# Glycine max LOC548082 – Glutamine synthetase

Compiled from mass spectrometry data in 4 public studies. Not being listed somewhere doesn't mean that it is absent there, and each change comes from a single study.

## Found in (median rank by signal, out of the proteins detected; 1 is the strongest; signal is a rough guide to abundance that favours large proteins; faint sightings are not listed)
* root: no. 67 of 5500 (1 study)
* leaf: no. 130 of 4500 (2 studies, 81 to 190)
* radicle: no. 380 of 3100 (1 study)

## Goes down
* 50 mM CaCl2 vs water — radicles of germinating soybean seeds — 2.2x (n=3)